Title: KIN4, Serine/threonine-protein kinase KIN4 in Saccharomyces cerevisiae

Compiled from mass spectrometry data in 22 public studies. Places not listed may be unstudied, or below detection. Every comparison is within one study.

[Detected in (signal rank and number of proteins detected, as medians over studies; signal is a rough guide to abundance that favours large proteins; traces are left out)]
* cultured cells	#1600 of 3900 (13 studies, middle half 1500 to 2600)

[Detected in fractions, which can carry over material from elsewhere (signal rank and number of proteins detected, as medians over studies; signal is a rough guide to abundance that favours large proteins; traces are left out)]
* cultured cells, chromatin	#1100 of 4000 (1 study)

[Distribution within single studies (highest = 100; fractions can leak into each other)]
* fractions of cultured cells: ER membranes, Rtn1 immunoisolation 100, carbonate-washed membranes 58, crude membranes 49, whole 34

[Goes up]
* 2 h recovery vs YPE growth, wild type [Saccharomyces cerevisiae cells]: 1.9× (n=3)

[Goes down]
* ethanol vs glucose as carbon source, wild type [Saccharomyces cerevisiae cells]: 2× (n=4)

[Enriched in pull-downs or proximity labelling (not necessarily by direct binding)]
* telomeric DNA bait vs control DNA bait pull-down [pull-downs with DNA baits from soluble protein extracts of telomerase-negative (tlc1) Saccharomyces cerevisiae cells at senescence]: 3.6× (n=4)
* GFP-Mrp17 pull-down vs GFP alone [anti-GFP pull-downs from Saccharomyces cerevisiae cells expressing GFP, induced with galactose for 5 h]: 6.7× (n=4)
* Pex3-TurboID pull-down vs control without TurboID, both with 100 µM biotin for 3 h [streptavidin pull-downs from Saccharomyces cerevisiae cells overexpressing Pex3 under the TEF1 promoter, grown in YPAD with biotin]: quantified only in Pex3-TurboID (n=3)

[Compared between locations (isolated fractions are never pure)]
* Elo3-isolated ER membranes vs whole cell lysate [Saccharomyces cerevisiae cells expressing Elo3 bait grown in SCD complete medium]: 2.1× higher (n=3)
* Rtn1-isolated ER membranes vs whole cell lysate [Saccharomyces cerevisiae cells expressing Rtn1 bait grown in SCD complete medium]: 1.9× higher (n=3)

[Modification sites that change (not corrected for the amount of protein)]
* S384 phosphorylation (Q01919): nitrogen starvation vs exponential growth, wild type [Saccharomyces cerevisiae wild-type cells grown in synthetic dextrose complete medium]: 1.6× higher (n=6)
* S395 phosphorylation (Q01919): rapamycin for 1 h vs untreated, in npr1 deletion cells [Saccharomyces cerevisiae cells grown in synthetic dextrose complete medium]: 1.7× lower (n=3)
* S395 phosphorylation (Q01919): nitrogen starvation vs exponential growth, wild type [Saccharomyces cerevisiae wild-type cells grown in synthetic dextrose complete medium]: 2.9× lower (n=6)
* S460 phosphorylation (Q01919): starvation vs exponential growth [Saccharomyces cerevisiae BY4741 cells]: quantified only in Exponential (n=2)
* S482 phosphorylation (Q01919): heat shock vs exponential growth, both untreated [Saccharomyces cerevisiae cells grown in SD medium]: quantified only in heat shock untreated (n=3)
* S482 phosphorylation (Q01919): starvation vs exponential growth [Saccharomyces cerevisiae BY4741 cells]: 4.8× higher (n=2)
* S532 phosphorylation (Q01919): nitrogen starvation vs exponential growth, wild type [Saccharomyces cerevisiae wild-type cells grown in synthetic dextrose complete medium]: 1.7× higher (n=6)
* S773 phosphorylation (Q01919): nitrogen starvation vs exponential growth, wild type [Saccharomyces cerevisiae wild-type cells grown in synthetic dextrose complete medium]: 1.6× higher (n=6)
* T631 phosphorylation (Q01919): nitrogen starvation vs exponential growth, wild type [Saccharomyces cerevisiae wild-type cells grown in synthetic dextrose complete medium]: 1.8× lower (n=6)